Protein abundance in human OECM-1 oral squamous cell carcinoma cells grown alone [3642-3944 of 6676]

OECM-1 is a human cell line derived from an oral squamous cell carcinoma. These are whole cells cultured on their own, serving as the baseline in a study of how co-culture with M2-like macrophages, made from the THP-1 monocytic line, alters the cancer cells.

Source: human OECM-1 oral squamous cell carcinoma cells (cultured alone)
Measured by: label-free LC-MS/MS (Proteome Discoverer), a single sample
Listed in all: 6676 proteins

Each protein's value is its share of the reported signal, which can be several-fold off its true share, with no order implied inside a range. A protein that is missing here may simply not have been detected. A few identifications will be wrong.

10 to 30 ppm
AAMP
ACBD5
ACSF3
ADAM17
AHNAK2
AKT2
AMPD3
ANKRD2
ARHGAP32
ARHGEF12
ARL2BP
ARMC8
ARPIN
ASPSCR1
ATG16L1
ATP5ME
BMS1
BPGM
C5orf22
CAMSAP2
CAMSAP3
CARM1
CCDC50
CCNH
CD9
CDC42BPG
CDK14
CDYL
CETN2
CHMP4B
CHMP7
CHUK
CKS1B
CKS2
CNOT3
COG6
COG8
COL4A2
COMMD5
COMMD8
COQ5
COQ6
CUSTOS
DDAH2
DDX56
DDX60
DEPDC7
DERL1
DNAJB14
DNAJC1
DNTTIP2
DRAP1
DUS2
ECT2
EED
EHBP1L1
ELMO3
EML2
ERAL1
ERBB2
ESF1
FAM210A
FCHO2
FGD3
FHIP2A
FMNL2
FUNDC2
FUT8
GALK2
GAN
GATB
GGA2
GGPS1
GLUL
GNPAT
GOLGA7
GOLIM4
GRN
GTF3C3
H2AC25
HAUS8
HDAC3
HIKESHI
HOMER3
HSD17B11
HSPB8
IFT81
IGSF8
IKBKG
INTS6
JTB
KCTD5
KIF3A
KLC3
KNOP1
KRAS
LAGE3
LIMD1
LPCAT2
LRCH3
LRRC20
LRRC58
LRRK1
LYRM7
MAGOHB
MAN2B1
MAP2K7
MAPK9
MED23
MEPCE
METTL3
MFAP1
MGAT1
MIOS
MLLT1
MPDZ
MPZL2
MRM1
MRPL10
MRPL40
MRPL49
MRPS11
MSTO1
MTSS2
MVK
MYPN
NAV1
NAXD
NCAPD3
NCOA3
NDUFA7
NDUFB5
NEDD4L
NF2
NFKBIB
NHERF2
NOCT
NOL9
NR2C2AP
NRP1
NT5C
NUDT1
OSBPL11
OVCA2
OXSM
PARG
PAXBP1
PCCA
PDCD2L
PDE6D
PDF
PDK3
PHLDB1
PIR
PLAUR
POGLUT2
POMK
PPIP5K2
PPOX
PPP1R14B
PPP1R21
PROCR
PSCA
PTPN2
PWP2
RAB12
RAB34
RAB8B
RAF1
RAI14
RALBP1
RBBP6
RBM19
RBM27
RCCD1
RDH13
REPS1
RIOX1
RNASEH2C
RND3
RPP38
RPTOR
RPUSD2
SAP30
SAP30BP
SARG
SEC24A
SEC24D
SELENOO
SENP3
SEPTIN6
SESTD1
SLC12A2
SLC25A12
SMAP1
SMYD2
SNAP23
SNX18
SOS1
SOWAHC
SPNS1
SRFBP1
SSX2
STARD7
STBD1
STRIP1
STX10
SUGP1
SURF2
TAF15
TAOK1
TBK1
TGFB2
TGOLN2
TMEM201
TMEM256
TMEM38B
TNIP1
TNK1
TOP2B
TOX4
TRAPPC12
TRAPPC2L
TRAPPC4
TRIM24
TRIP4
TRMT10A
TRMT2A
TXNL4A
TYSND1
UBE2F
UBE2G2
UCKL1
UGT1A6
USP25
USP28
UTP4
UXS1
VASN
WIZ
WLS
XRCC4
YIPF4
ZBTB8OS
ZGPAT
ZNF217
ZNF687
ZPR1

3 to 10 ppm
ABHD16A
ARHGEF18
ASCC2
ASF1B
BRMS1
CCDC134
CFDP1
CHEK1
CHTF18
CIAO3
CSRP2
DHRS4
DNMBP
DVL2
EP400
FAM114A1
GEMIN2
GTPBP1
GYS1
IRF2BP1
KIN
KRI1
MAPRE2
MGAT2
MICOS10
MRPS14
MTRR
NDUFB3
NECTIN2
NOL7
PCIF1
PHACTR4
PIWIL2
PLAU
POLR3E
POP4
PPIG
PSMG4
RRP8
SAMD4B
SETD1A
SLC25A15
SNX17
SPDL1
SPECC1
STEAP3
TAF6
TANC1
TMEM65
TOM1
UBASH3B
URB1
VPS18
WDR55
ZC3H7B